# Syx5, Syntaxin-5 in Drosophila melanogaster

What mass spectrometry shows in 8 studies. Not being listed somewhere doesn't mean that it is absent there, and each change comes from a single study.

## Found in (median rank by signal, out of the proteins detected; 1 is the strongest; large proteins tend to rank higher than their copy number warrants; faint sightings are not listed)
* male accessory gland: rank 640 of 1500 (1 study)
* prepupa: rank 2700 of 6900 (1 study)
* testis: rank 2700 of 5700 (1 study)
* larva: rank 2700 of 5100 (2 studies, 2200 to 3200)
* S2R+ cells: rank 2900 of 4300 (1 study)

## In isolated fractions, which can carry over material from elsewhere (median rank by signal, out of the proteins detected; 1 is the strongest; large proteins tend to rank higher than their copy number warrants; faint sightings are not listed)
* S2 cells, lipid droplets: rank 750 of 4100 (1 study)

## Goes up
* Drosophila S2R+ cells | Fl(2)d knockdown vs lacZ control knockdown | 1.5× (n=4)

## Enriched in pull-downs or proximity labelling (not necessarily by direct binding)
* NeutrAvidin pull-downs of biotinylated proteins from fat body of Drosophila melanogaster larvae 6 h after wing imaginal disc ablation | cytosolic V5-TurboID vs lacZ without TurboID | quantified only in cytosolic V5-TurboID (n=3)
* NeutrAvidin pull-downs of biotinylated proteins from fat body of non-ablated Drosophila melanogaster larvae, sampled at the 0 h time point | cytosolic V5-TurboID vs lacZ without TurboID | quantified only in cytosolic V5-TurboID (n=3)
* streptavidin pull-downs of biotinylated proteins from flies with pan-neuronal expression of TurboID-Rab2 | active TurboID-Rab2 Q65L vs inactive TurboID-Rab2 S20N | 2.5× (n=4)